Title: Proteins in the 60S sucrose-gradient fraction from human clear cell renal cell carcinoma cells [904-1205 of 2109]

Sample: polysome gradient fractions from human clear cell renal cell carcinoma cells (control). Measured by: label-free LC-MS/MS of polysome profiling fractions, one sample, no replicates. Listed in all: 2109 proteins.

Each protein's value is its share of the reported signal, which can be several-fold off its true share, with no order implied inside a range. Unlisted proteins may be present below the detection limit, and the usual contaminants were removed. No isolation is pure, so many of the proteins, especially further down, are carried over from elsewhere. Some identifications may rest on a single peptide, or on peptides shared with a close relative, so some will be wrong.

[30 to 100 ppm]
Actin-related protein 2 (ACTR2) [P61160]: annotated in: cytoplasm and cytoskeleton; Actin-related protein 3 (ACTR3) [P61158]: annotated in: cytoplasm and cytoskeleton; Annexin A4 (ANXA4) [P09525]: annotated in: zymogen granule membrane; Annexin A7 (ANXA7) [P20073]; Brefeldin A-inhibited guanine nucleotide-exchange protein 2 (ARFGEF2) [Q9Y6D5]: annotated in: cytoplasm and membrane; V-type proton ATPase 116 kDa subunit a 1 (ATP6V0A1) [Q93050]: annotated in: cytoplasmic vesicle and clathrin-coated vesicle membrane; Lipid droplet-regulating VLDL assembly factor AUP1 (AUP1) [Q9Y679]: annotated in: endoplasmic reticulum and lipid droplet; eIF5-mimic protein 1 (BZW2) [Q9Y6E2]: annotated in: cytoplasm; Carbonyl reductase [NADPH] 1 (CBR1) [P16152]: annotated in: cytoplasm; CD9 antigen (CD9) [P21926]: annotated in: cell membrane and membrane; Chromatin target of PRMT1 protein (CHTOP) [Q9Y3Y2]: annotated in: nucleus and nucleolus; Protein CIP2A (CIP2A) [Q8TCG1]: annotated in: cytoplasm and chromosome.
CCHC-type zinc finger nucleic acid binding protein (CNBP) [P62633]: annotated in: nucleus and cytoplasm; CCR4-NOT transcription complex subunit 1 (CNOT1) [A5YKK6]: annotated in: cytoplasm and p-body; COP9 signalosome complex subunit 2 (COPS2) [P61201]: annotated in: cytoplasm and nucleus; Catenin beta-1 (CTNNB1) [P35222]: annotated in: cytoplasm and nucleus; DDB1- and CUL4-associated factor 1 (DCAF1) [Q9Y4B6]: annotated in: cytoplasm and nucleus; Probable ATP-dependent RNA helicase DDX17 (DDX17) [Q92841]: annotated in: nucleus and nucleolus; ATP-dependent RNA helicase DHX29 (DHX29) [Q7Z478]: annotated in: cytoplasm; Putative ATP-dependent RNA helicase DHX57 (DHX57) [Q6P158]; Dynein light chain 1, cytoplasmic (DYNLL1) [P63167]: annotated in: cytoplasm and cytoskeleton; Proteasome adapter and scaffold protein ECM29 (ECPAS) [Q5VYK3]: annotated in: endoplasmic reticulum and endosome; ELAV-like protein 1 (ELAVL1) [Q15717]: annotated in: cytoplasm and nucleus; Emerin (EMD) [P50402]: annotated in: nucleus.
Band 4.1-like protein 2 (EPB41L2) [O43491]: annotated in: cytoplasm and cytoskeleton; Epithelial cell adhesion molecule (EPCAM) [P16422]: annotated in: lateral cell membrane and cell junction; FAS-associated factor 2 (FAF2) [Q96CS3]: annotated in: cytoplasm and lipid droplet; Protein FAM136A (FAM136A) [Q96C01]; Flap endonuclease 1 (FEN1) [P39748]: annotated in: nucleus and nucleolus; Pre-mRNA 3'-end-processing factor FIP1 (FIP1L1) [Q6UN15]: annotated in: nucleus; Protein flightless-1 homolog (FLII) [Q13045]: annotated in: nucleus and cytoplasm; Gamma-glutamylcyclotransferase (GGCT) [O75223]; Guanine nucleotide-binding protein G(I)/G(S)/G(T) subunit beta-2 (GNB2) [P62879]: annotated in: cytoplasm and perinuclear region; General transcription factor 3C polypeptide 1 (GTF3C1) [Q12789]: annotated in: nucleus; General transcription factor 3C polypeptide 2 (GTF3C2) [Q8WUA4]: annotated in: nucleus; General transcription factor 3C polypeptide 3 (GTF3C3) [Q9Y5Q9]: annotated in: nucleus.
Histone H1.2 (H1-2) [P16403]: annotated in: nucleus and chromosome; Trifunctional enzyme subunit beta, mitochondrial (HADHB) [P55084]: annotated in: mitochondrion and endoplasmic reticulum; Hexokinase-1 (HK1) [P19367]: annotated in: mitochondrion and cytoplasm; Integrin alpha-6 (ITGA6) [P23229]: annotated in: cell membrane; Protein jagunal homolog 1 (JAGN1) [Q8N5M9]: annotated in: endoplasmic reticulum; Leucine zipper protein 1 (LUZP1) [Q86V48]: annotated in: cytoplasm and cytoskeleton; Midasin (MDN1) [Q9NU22]: annotated in: nucleus and nucleolus; Mediator of RNA polymerase II transcription subunit 4 (MED4) [Q9NPJ6]: annotated in: nucleus; GATOR2 complex protein MIOS (MIOS) [Q9NXC5]: annotated in: lysosome; Mitotic interactor and substrate of PLK1 (MISP) [Q8IVT2]: annotated in: cell junction and focal adhesion; Multiple myeloma tumor-associated protein 2 (MMTAG2) [Q9BU76]; Large ribosomal subunit protein bL33m (MRPL33) [O75394]: annotated in: mitochondrion.
Large ribosomal subunit protein mL54 (MRPL54) [Q6P161]: annotated in: mitochondrion; NADH-ubiquinone oxidoreductase chain 5 (MT-ND5) [P03915]: annotated in: mitochondrion; Metastasis-associated protein MTA2 (MTA2) [O94776]: annotated in: nucleus; Metaxin-2 (MTX2) [O75431]: annotated in: mitochondrion; Myosin light polypeptide 6 (MYL6) [P60660]; Condensin-2 complex subunit G2 (NCAPG2) [Q86XI2]: annotated in: nucleus; Nuclear cap-binding protein subunit 1 (NCBP1) [Q09161]: annotated in: nucleus and cytoplasm; Nuclear cap-binding protein subunit 2 (NCBP2) [P52298]: annotated in: nucleus and cytoplasm; NADH dehydrogenase [ubiquinone] 1 alpha subcomplex subunit 2 (NDUFA2) [O43678]: annotated in: mitochondrion; Polynucleotide 5'-hydroxyl-kinase NOL9 (NOL9) [Q5SY16]: annotated in: nucleus and nucleolus; RNA cytosine C(5)-methyltransferase NSUN2 (NSUN2) [Q08J23]: annotated in: nucleus and nucleolus; Nucleoporin NUP188 (NUP188) [Q5SRE5]: annotated in: nucleus and nuclear pore complex.
Nuclear pore complex protein Nup93 (NUP93) [Q8N1F7]: annotated in: nucleus and nuclear pore complex; Obg-like ATPase 1 (OLA1) [Q9NTK5]: annotated in: cytoplasm and nucleus; Bifunctional phosphoribosylaminoimidazole carboxylase/phosphoribosylaminoimidazole succinocarboxamide synthetase (PAICS) [P22234]; Protein disulfide-isomerase A4 (PDIA4) [P13667]: annotated in: endoplasmic reticulum and melanosome; 6-phosphogluconate dehydrogenase, decarboxylating (PGD) [P52209]: annotated in: cytoplasm; Plakophilin-4 (PKP4) [Q99569]: annotated in: cell junction and desmosome; Inorganic pyrophosphatase (PPA1) [Q15181]: annotated in: cytoplasm; Serine/threonine-protein phosphatase 6 regulatory subunit 1 (PPP6R1) [Q9UPN7]: annotated in: cytoplasm; Peroxiredoxin-6 (PRDX6) [P30041]: annotated in: cytoplasm and lysosome; Proteasome subunit beta type-4 (PSMB4) [P28070]: annotated in: cytoplasm and nucleus; 26S proteasome non-ATPase regulatory subunit 10 (PSMD10) [O75832]: annotated in: cytoplasm and nucleus; Pumilio homolog 1 (PUM1) [Q14671]: annotated in: cytoplasm and p-body.
Transcriptional activator protein Pur-alpha (PURA) [Q00577]: annotated in: nucleus; Ras-related protein Rab-11B (RAB11B) [Q15907]: annotated in: recycling endosome membrane and cytoplasmic vesicle; ATP-dependent DNA helicase Q1 (RECQL) [P46063]: annotated in: nucleus; Serine/threonine-protein kinase RIO3 (RIOK3) [O14730]: annotated in: cytoplasm; Ribosomal RNA processing protein 1 homolog B (RRP1B) [Q14684]: annotated in: nucleus and nucleolus; Lysine-specific demethylase RSBN1L (RSBN1L) [Q6PCB5]: annotated in: nucleus; Splicing factor 3A subunit 2 (SF3A2) [Q15428]: annotated in: nucleus; Sphingosine-1-phosphate lyase 1 (SGPL1) [O95470]: annotated in: endoplasmic reticulum; Serine hydroxymethyltransferase, mitochondrial (SHMT2) [P34897]: annotated in: mitochondrion and cytoplasm; Neutral amino acid transporter B(0) (SLC1A5) [Q15758]: annotated in: cell membrane and melanosome; Electrogenic aspartate/glutamate antiporter SLC25A13, mitochondrial (SLC25A13) [Q9UJS0]: annotated in: mitochondrion; Mitochondrial carnitine/acylcarnitine carrier protein (SLC25A20) [O43772]: annotated in: mitochondrion.
Superoxide dismutase [Cu-Zn] (SOD1) [P00441]: annotated in: cytoplasm and nucleus; Signal recognition particle receptor subunit beta (SRPRB) [Q9Y5M8]: annotated in: endoplasmic reticulum; Serine/arginine repetitive matrix protein 1 (SRRM1) [Q8IYB3]: annotated in: nucleus; Translocon-associated protein subunit delta (SSR4) [P51571]: annotated in: endoplasmic reticulum; Small ubiquitin-related modifier 1 (SUMO1) [P63165]: annotated in: nucleus and cytoplasm; RISC-loading complex subunit TARBP2 (TARBP2) [Q15633]: annotated in: cytoplasm and perinuclear region; Telomere length regulation protein TEL2 homolog (TELO2) [Q9Y4R8]: annotated in: cytoplasm and membrane; Translation machinery-associated protein 16 (TMA16) [Q96EY4]: annotated in: nucleus; Tropomyosin alpha-3 chain (TPM3) [P06753]: annotated in: cytoplasm and cytoskeleton; Testis-specific Y-encoded-like protein 1 (TSPYL1) [Q9H0U9]: annotated in: nucleus and nucleolus; Ubiquitin-protein ligase E3C (UBE3C) [Q15386]; Protein VAC14 homolog (VAC14) [Q08AM6]: annotated in: endosome membrane and microsome membrane.
Zinc finger CCCH domain-containing protein 4 (ZC3H4) [Q9UPT8]: annotated in: chromosome; Centromere/kinetochore protein zw10 homolog (ZW10) [O43264]: annotated in: cytoplasm and endoplasmic reticulum.

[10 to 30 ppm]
Apoptotic chromatin condensation inducer in the nucleus (ACIN1) [Q9UKV3]: annotated in: nucleus and nucleoplasm; Alpha-centractin (ACTR1A) [P61163]: annotated in: cytoplasm and cytoskeleton; Double-stranded RNA-specific adenosine deaminase (ADAR) [P55265]: annotated in: cytoplasm and nucleus; Mitochondrial inner membrane m-AAA protease component AFG3L2 (AFG3L2) [Q9Y4W6]: annotated in: mitochondrion; Anterior gradient protein 2 homolog (AGR2) [O95994]: annotated in: secreted and endoplasmic reticulum; A-kinase anchor protein 17A (AKAP17A) [Q02040]: annotated in: nucleus; Anaphase-promoting complex subunit 10 (ANAPC10) [Q9UM13]; Anaphase-promoting complex subunit 4 (ANAPC4) [Q9UJX5]: annotated in: nucleus; Acidic leucine-rich nuclear phosphoprotein 32 family member A (ANP32A) [P39687]: annotated in: nucleus and cytoplasm; Annexin A5 (ANXA5) [P08758]; Annexin A6 (ANXA6) [P08133]: annotated in: cytoplasm and melanosome; Acylamino-acid-releasing enzyme (APEH) [P13798]: annotated in: cytoplasm; Adipocyte plasma membrane-associated protein (APMAP) [Q9HDC9]: annotated in: membrane; DNA dC->dU-editing enzyme APOBEC-3B (APOBEC3B) [Q9UH17]: annotated in: nucleus; Adenine phosphoribosyltransferase (APRT) [P07741]: annotated in: cytoplasm; Arfaptin-1 (ARFIP1) [P53367]: annotated in: Golgi; ADP-ribosylation factor-like protein 6-interacting protein 1 (ARL6IP1) [Q15041]: annotated in: endomembrane system and endoplasmic reticulum.
Actin-related protein 2/3 complex subunit 2 (ARPC2) [O15144]: annotated in: cytoplasm and cytoskeleton; Actin-related protein 2/3 complex subunit 3 (ARPC3) [O15145]: annotated in: cytoplasm and cytoskeleton; ATP synthase F(0) complex subunit e, mitochondrial (ATP5ME) [P56385]: annotated in: mitochondrion; V-type proton ATPase subunit S1 (ATP6AP1) [Q15904]: annotated in: endoplasmic reticulum and cytoplasmic vesicle; V-type proton ATPase subunit G 1 (ATP6V1G1) [O75348]: annotated in: apical cell membrane; Ataxin-2-like protein (ATXN2L) [Q8WWM7]: annotated in: membrane and cytoplasm; Basigin (BSG) [P35613]: annotated in: melanosome and cell membrane; Calpain small subunit 1 (CAPNS1) [P04632]: annotated in: cytoplasm and cell membrane; F-actin-capping protein subunit alpha-1 (CAPZA1) [P52907]: annotated in: cytoplasm and cytoskeleton; Coiled-coil domain-containing protein 138 (CCDC138) [Q96M89]; Coiled-coil domain-containing protein 170 (CCDC170) [Q8IYT3]: annotated in: Golgi; PAT complex subunit CCDC47 (CCDC47) [Q96A33]: annotated in: endoplasmic reticulum and rough endoplasmic reticulum membrane; Cyclin-dependent kinase 11B (CDK11B) [P21127]: annotated in: cytoplasm and nucleus; Cyclin-dependent kinase 12 (CDK12) [Q9NYV4]: annotated in: nucleus; Cyclin-dependent kinase 9 (CDK9) [P50750]: annotated in: nucleus and cytoplasm; Ceramide synthase 2 (CERS2) [Q96G23]: annotated in: endoplasmic reticulum; Small ribosomal subunit protein mS37 (CHCHD1) [Q96BP2]: annotated in: mitochondrion and nucleus.
Charged multivesicular body protein 2b (CHMP2B) [Q9UQN3]: annotated in: cytoplasm and cytosol; Cytoskeleton-associated protein 2 (CKAP2) [Q8WWK9]: annotated in: cytoplasm and cytoskeleton; Ceroid-lipofuscinosis neuronal protein 6 (CLN6) [Q9NWW5]: annotated in: endoplasmic reticulum; ATP-dependent clpX-like chaperone, mitochondrial (CLPX) [O76031]: annotated in: mitochondrion; Cytochrome c oxidase subunit 6C (COX6C) [P09669]: annotated in: mitochondrion; Cleavage and polyadenylation specificity factor subunit 2 (CPSF2) [Q9P2I0]: annotated in: nucleus; CTP synthase 1 (CTPS1) [P17812]: annotated in: cytoplasm and cytosol; RNA polymerase-associated protein CTR9 homolog (CTR9) [Q6PD62]: annotated in: nucleus; Cullin-1 (CUL1) [Q13616]; Cullin-4B (CUL4B) [Q13620]: annotated in: cytoplasm and nucleus; Cytochrome b-245 light chain (CYBA) [P13498]: annotated in: cell membrane; Cytoplasmic FMR1-interacting protein 1 (CYFIP1) [Q7L576]: annotated in: cytoplasm and perinuclear region; ATP-dependent RNA helicase DDX19A (DDX19A) [Q9NUU7]: annotated in: cytoplasm and nucleus; Probable ATP-dependent RNA helicase DDX28 (DDX28) [Q9NUL7]: annotated in: nucleus and mitochondrion; Probable ATP-dependent RNA helicase DDX41 (DDX41) [Q9UJV9]: annotated in: nucleus and cytoplasm; ATP-dependent RNA helicase DDX55 (DDX55) [Q8NHQ9]: annotated in: nucleus and nucleoplasm; Probable ATP-dependent RNA helicase DDX6 (DDX6) [P26196]: annotated in: cytoplasm and p-body.
Derlin-1 (DERL1) [Q9BUN8]: annotated in: endoplasmic reticulum; Endoribonuclease Dicer (DICER1) [Q9UPY3]: annotated in: cytoplasm and perinuclear region; Dimethyladenosine transferase (DIMT1) [Q9UNQ2]: annotated in: nucleus and nucleoplasm; DnaJ homolog subfamily C member 10 (DNAJC10) [Q8IXB1]: annotated in: endoplasmic reticulum; DnaJ homolog subfamily C member 11 (DNAJC11) [Q9NVH1]: annotated in: mitochondrion; Dedicator of cytokinesis protein 6 (DOCK6) [Q96HP0]: annotated in: cytoplasm and perinuclear region; Developmentally-regulated GTP-binding protein 2 (DRG2) [P55039]: annotated in: nucleus and cytoplasm; Deoxyuridine 5'-triphosphate nucleotidohydrolase, mitochondrial (DUT) [P33316]: annotated in: nucleus and mitochondrion; Delta(3,5)-Delta(2,4)-dienoyl-CoA isomerase, mitochondrial (ECH1) [Q13011]: annotated in: mitochondrion and peroxisome; EH domain-containing protein 4 (EHD4) [Q9H223]: annotated in: early endosome membrane and recycling endosome membrane; Translation initiation factor eIF2B subunit delta (EIF2B4) [Q9UI10]: annotated in: cytoplasm and cytosol; Eukaryotic initiation factor 4A-II (EIF4A2) [Q14240]; Endoplasmic reticulum membrane protein complex subunit 7 (EMC7) [Q9NPA0]: annotated in: endoplasmic reticulum; GTPase Era, mitochondrial (ERAL1) [O75616]: annotated in: mitochondrion; Exocyst complex component 1 (EXOC1) [Q9NV70]: annotated in: midbody and midbody ring; Exocyst complex component 4 (EXOC4) [Q96A65]: annotated in: midbody and midbody ring; Serine protease FAM111B (FAM111B) [Q6SJ93].
Fanconi anemia group D2 protein (FANCD2) [Q9BXW9]: annotated in: nucleus; FAST kinase domain-containing protein 5, mitochondrial (FASTKD5) [Q7L8L6]: annotated in: mitochondrion; rRNA 2'-O-methyltransferase fibrillarin (FBL) [P22087]: annotated in: nucleus and nucleolus; Peptidyl-prolyl cis-trans isomerase FKBP4 (FKBP4) [Q02790]: annotated in: cytoplasm and cytosol; pre-rRNA 2'-O-ribose RNA methyltransferase FTSJ3 (FTSJ3) [Q8IY81]: annotated in: nucleus and nucleolus; Glucose-6-phosphate 1-dehydrogenase (G6PD) [P11413]: annotated in: cytoplasm and cytosol; Transcriptional repressor p66-alpha (GATAD2A) [Q86YP4]: annotated in: nucleus and chromosome; Gem-associated protein 8 (GEMIN8) [Q9NWZ8]: annotated in: nucleus and gem; Guanine nucleotide-binding protein-like 3-like protein (GNL3L) [Q9NVN8]: annotated in: nucleus and nucleolus; Glutamate-rich WD repeat-containing protein 1 (GRWD1) [Q9BQ67]: annotated in: nucleus and nucleolus; Glutathione S-transferase P (GSTP1) [P09211]: annotated in: cytoplasm and mitochondrion; Factor VII-activating protease (HABP2) [Q14520]: annotated in: secreted; Huntingtin-interacting protein 1-related protein (HIP1R) [O75146]: annotated in: cytoplasm and perinuclear region; 3-hydroxy-3-methylglutaryl-coenzyme A reductase (HMGCR) [P04035]: annotated in: endoplasmic reticulum and peroxisome; Heterogeneous nuclear ribonucleoprotein D-like (HNRNPDL) [O14979]: annotated in: nucleus and cytoplasm; Heterogeneous nuclear ribonucleoprotein F (HNRNPF) [P52597]: annotated in: nucleus and nucleoplasm; Hypoxia up-regulated protein 1 (HYOU1) [Q9Y4L1]: annotated in: endoplasmic reticulum.
Isocitrate dehydrogenase [NAD] subunit beta, mitochondrial (IDH3B) [O43837]: annotated in: mitochondrion; Importin-11 (IPO11) [Q9UI26]: annotated in: cytoplasm and nucleus; Importin-8 (IPO8) [O15397]: annotated in: cytoplasm and nucleus; Integrin beta-1 (ITGB1) [P05556]: annotated in: cell membrane and cell projection; Kinase D-interacting substrate of 220 kDa (KIDINS220) [Q9ULH0]: annotated in: membrane and late endosome; Importin subunit alpha-4 (KPNA3) [O00505]: annotated in: cytoplasm and nucleus; Serine beta-lactamase-like protein LACTB, mitochondrial (LACTB) [P83111]: annotated in: mitochondrion; Leucine-rich repeat-containing protein 40 (LRRC40) [Q9H9A6]; Leucine-rich repeat-containing protein 59 (LRRC59) [Q96AG4]: annotated in: microsome membrane and endoplasmic reticulum; Macoilin (MACO1) [Q8N5G2]: annotated in: nucleus and cell projection; Protein mago nashi homolog 2 (MAGOHB) [Q96A72]: annotated in: nucleus; Protein MAL2 (MAL2) [Q969L2]: annotated in: cell membrane and apical cell membrane; Myristoylated alanine-rich C-kinase substrate (MARCKS) [P29966]: annotated in: cell membrane and cytoplasm; DNA replication licensing factor MCM3 (MCM3) [P25205]: annotated in: nucleus and chromosome; Malectin (MLEC) [Q14165]: annotated in: endoplasmic reticulum; Large ribosomal subunit protein bL35m (MRPL35) [Q9NZE8]: annotated in: mitochondrion; Large ribosomal subunit protein mL49 (MRPL49) [Q13405]: annotated in: mitochondrion.
Small ribosomal subunit protein bS21m (MRPS21) [P82921]: annotated in: mitochondrion; NADH-ubiquinone oxidoreductase chain 2 (MT-ND2) [P03891]: annotated in: mitochondrion; Myosin regulatory light chain 12B (MYL12B) [O14950]; Unconventional myosin-X (MYO10) [Q9HD67]: annotated in: cytoplasm and cytosol; NBAS subunit of NRZ tethering complex (NBAS) [A2RRP1]: annotated in: cytoplasm and endoplasmic reticulum; NADH dehydrogenase [ubiquinone] 1 alpha subcomplex subunit 5 (NDUFA5) [Q16718]: annotated in: mitochondrion; NADH dehydrogenase [ubiquinone] flavoprotein 3, mitochondrial (NDUFV3) [P56181]: annotated in: mitochondrion; Nucleolus and neural progenitor protein (NEPRO) [Q6NW34]: annotated in: nucleus and nucleolus; H/ACA ribonucleoprotein complex subunit 2 (NHP2) [Q9NX24]: annotated in: nucleus and nucleolus; Nucleolar protein 16 (NOP16) [Q9Y3C1]: annotated in: nucleus and nucleolus; NAD(P)H dehydrogenase [quinone] 1 (NQO1) [P15559]: annotated in: cytoplasm and cytosol; Ribosome biogenesis protein NSA2 homolog (NSA2) [O95478]: annotated in: nucleus and nucleolus; Nuclear migration protein nudC (NUDC) [Q9Y266]: annotated in: cytoplasm and cytoskeleton; Nuclear pore membrane glycoprotein 210 (NUP210) [Q8TEM1]: annotated in: nucleus and nuclear pore complex; Nuclear RNA export factor 1 (NXF1) [Q9UBU9]: annotated in: nucleus and nucleoplasm; 2'-5'-oligoadenylate synthase 3 (OAS3) [Q9Y6K5]: annotated in: cytoplasm and nucleus; Oxysterol-binding protein-related protein 8 (OSBPL8) [Q9BZF1]: annotated in: endoplasmic reticulum and nucleus.
Protein mono-ADP-ribosyltransferase PARP14 (PARP14) [Q460N5]: annotated in: nucleus and cytoplasm; Proliferating cell nuclear antigen (PCNA) [P12004]: annotated in: nucleus; Sister chromatid cohesion protein PDS5 homolog A (PDS5A) [Q29RF7]: annotated in: nucleus; Pleiotropic regulator 1 (PLRG1) [O43660]: annotated in: nucleus; POTE ankyrin domain family member E (POTEE) [Q6S8J3]; Peptidyl-prolyl cis-trans isomerase F, mitochondrial (PPIF) [P30405]: annotated in: mitochondrion; Serine/threonine-protein phosphatase PP1-gamma catalytic subunit (PPP1CC) [P36873]: annotated in: cytoplasm and nucleus; Serine/threonine-protein phosphatase 2A catalytic subunit alpha isoform (PPP2CA) [P67775]: annotated in: cytoplasm and nucleus; Serine/threonine-protein phosphatase 2A 65 kDa regulatory subunit A alpha isoform (PPP2R1A) [P30153]: annotated in: cytoplasm and nucleus; Serine/threonine-protein phosphatase 6 catalytic subunit (PPP6C) [O00743]: annotated in: mitochondrion and cytoplasm; Protein arginine N-methyltransferase 1 (PRMT1) [Q99873]: annotated in: nucleus and nucleoplasm; Proteasome activator complex subunit 1 (PSME1) [Q06323]; Paraspeckle component 1 (PSPC1) [Q8WXF1]: annotated in: nucleus and nucleolus; Pyrroline-5-carboxylate reductase 1, mitochondrial (PYCR1) [P32322]: annotated in: mitochondrion; Ras-related protein Rab-14 (RAB14) [P61106]: annotated in: recycling endosome and early endosome membrane; Ras-related protein Rab-7a (RAB7A) [P51149]: annotated in: cytoplasmic vesicle and phagosome membrane; Rab-like protein 3 (RABL3) [Q5HYI8].
UV excision repair protein RAD23 homolog B (RAD23B) [P54727]: annotated in: nucleus and cytoplasm; Ran-specific GTPase-activating protein (RANBP1) [P43487]; Probable arginine--tRNA ligase, mitochondrial (RARS2) [Q5T160]: annotated in: mitochondrion; Histone-binding protein RBBP7 (RBBP7) [Q16576]: annotated in: nucleus; Protein RER1 (RER1) [O15258]: annotated in: Golgi; Ribonuclease 7 (RNASE7) [Q9H1E1]: annotated in: secreted; Replication protein A 70 kDa DNA-binding subunit (RPA1) [P27694]: annotated in: nucleus and pml body; Large ribosomal subunit protein P1 (RPLP1) [P05386]; Ribonuclease P protein subunit p30 (RPP30) [P78346]: annotated in: nucleus and nucleolus; Reticulon-4 (RTN4) [Q9NQC3]: annotated in: endoplasmic reticulum and cell membrane; Protein S100-A10 (S100A10) [P60903]; Protein S100-A11 (S100A11) [P31949]: annotated in: cytoplasm and nucleus; Protein S100-A16 (S100A16) [Q96FQ6]: annotated in: nucleus and nucleolus; Succinate dehydrogenase [ubiquinone] flavoprotein subunit, mitochondrial (SDHA) [P31040]: annotated in: mitochondrion; SEC23-interacting protein (SEC23IP) [Q9Y6Y8]: annotated in: cytoplasmic vesicle and copii-coated vesicle membrane; Protein transport protein Sec61 subunit beta (SEC61B) [P60468]: annotated in: endoplasmic reticulum; Nucleoporin SEH1 (SEH1L) [Q96EE3]: annotated in: chromosome and centromere.
Septin-2 (SEPTIN2) [Q15019]: annotated in: cytoplasm and cytoskeleton; SH3 domain-binding protein 4 (SH3BP4) [Q9P0V3]: annotated in: membrane and clathrin-coated pit; S-phase kinase-associated protein 1 (SKP1) [P63208]; ADP/ATP translocase 1 (SLC25A4) [P12235]: annotated in: mitochondrion and membrane; Adenosine 3'-phospho 5'-phosphosulfate transporter 1 (SLC35B2) [Q8TB61]: annotated in: Golgi; Solute carrier family 35 member E1 (SLC35E1) [Q96K37]: annotated in: membrane; Zinc transporter SLC39A7 (SLC39A7) [Q92504]: annotated in: endoplasmic reticulum and Golgi; Large neutral amino acids transporter small subunit 1 (SLC7A5) [Q01650]: annotated in: apical cell membrane and cell membrane; SRA stem-loop-interacting RNA-binding protein, mitochondrial (SLIRP) [Q9GZT3]: annotated in: mitochondrion and nucleus; SWI/SNF-related matrix-associated actin-dependent regulator of chromatin subfamily B member 1 (SMARCB1) [Q12824]: annotated in: nucleus; SWI/SNF-related matrix-associated actin-dependent regulator of chromatin subfamily D member 2 (SMARCD2) [Q92925]: annotated in: nucleus; Small nuclear ribonucleoprotein E (SNRPE) [P62304]: annotated in: cytoplasm and cytosol; Beta-2-syntrophin (SNTB2) [Q13425]: annotated in: membrane and cytoplasmic vesicle; Sorting nexin-5 (SNX5) [Q9Y5X3]: annotated in: endosome and early endosome; Superoxide dismutase [Mn], mitochondrial (SOD2) [P04179]: annotated in: mitochondrion; Spectrin beta chain, non-erythrocytic 2 (SPTBN2) [O15020]: annotated in: cytoplasm and cytoskeleton; Signal recognition particle receptor subunit alpha (SRPRA) [P08240]: annotated in: endoplasmic reticulum.
Serine/arginine-rich splicing factor 4 (SRSF4) [Q08170]: annotated in: nucleus; Translocon-associated protein subunit gamma (SSR3) [Q9UNL2]: annotated in: endoplasmic reticulum; Stathmin (STMN1) [P16949]: annotated in: cytoplasm and cytoskeleton; Stomatin (STOM) [P27105]: annotated in: cell membrane and cytoplasm; SUN domain-containing protein 2 (SUN2) [Q9UH99]: annotated in: nucleus and endosome membrane; Threonine--tRNA ligase 1, cytoplasmic (TARS1) [P26639]: annotated in: cytoplasm; Dimethyladenosine transferase 1, mitochondrial (TFB1M) [Q8WVM0]: annotated in: mitochondrion; Dimethyladenosine transferase 2, mitochondrial (TFB2M) [Q9H5Q4]: annotated in: mitochondrion; Tuftelin-interacting protein 11 (TFIP11) [Q9UBB9]: annotated in: cytoplasm and nucleus; Mitochondrial import inner membrane translocase subunit TIM50 (TIMM50) [Q3ZCQ8]: annotated in: mitochondrion and nucleus; Transmembrane emp24 domain-containing protein 2 (TMED2) [Q15363]: annotated in: cytoplasmic vesicle membrane and cytoplasmic vesicle; Lamina-associated polypeptide 2, isoforms beta/gamma (TMPO) [P42167]: annotated in: nucleus and cytoplasm; Nucleoprotein TPR (TPR) [P12270]: annotated in: nucleus and nuclear pore complex; Pachytene checkpoint protein 2 homolog (TRIP13) [Q15645]; Transformation/transcription domain-associated protein (TRRAP) [Q9Y4A5]: annotated in: nucleus; Tetratricopeptide repeat protein 1 (TTC1) [Q99614]; Tetratricopeptide repeat protein 27 (TTC27) [Q6P3X3].
Gamma-tubulin complex component 4 (TUBGCP4) [Q9UGJ1]: annotated in: cytoplasm and cytoskeleton; Gamma-tubulin complex component 6 (TUBGCP6) [Q96RT7]: annotated in: cytoplasm and cytoskeleton; Thioredoxin reductase 1, cytoplasmic (TXNRD1) [Q16881]: annotated in: cytoplasm and nucleus; E3 UFM1-protein ligase 1 (UFL1) [O94874]: annotated in: endoplasmic reticulum and cytoplasm; UTP--glucose-1-phosphate uridylyltransferase (UGP2) [Q16851]: annotated in: cytoplasm; Cytochrome b-c1 complex subunit 6, mitochondrial (UQCRH) [P07919]: annotated in: mitochondrion; Ubiquitin carboxyl-terminal hydrolase 39 (USP39) [Q53GS9]: annotated in: nucleus; Ubiquitin carboxyl-terminal hydrolase 7 (USP7) [Q93009]: annotated in: nucleus and cytoplasm; Small subunit processome component 20 homolog (UTP20) [O75691]: annotated in: nucleus and nucleolus; Spermatogenesis-defective protein 39 homolog (VIPAS39) [Q9H9C1]: annotated in: cytoplasm and cytoplasmic vesicle; von Willebrand factor A domain-containing protein 8 (VWA8) [A3KMH1]: annotated in: mitochondrion and peroxisome; WD repeat-containing protein 26 (WDR26) [Q9H7D7]: annotated in: cytoplasm and nucleus; Methylosome protein WDR77 (WDR77) [Q9BQA1]: annotated in: nucleus and cytoplasm; Exportin-5 (XPO5) [Q9HAV4]: annotated in: nucleus and cytoplasm; Zinc finger and BTB domain-containing protein 11 (ZBTB11) [O95625]: annotated in: nucleus and nucleolus; MYND-type zinc finger-containing chromatin reader ZMYND8 (ZMYND8) [Q9ULU4]: annotated in: nucleus and chromosome; E3 SUMO-protein ligase ZNF451 (ZNF451) [Q9Y4E5]: annotated in: nucleus and pml body.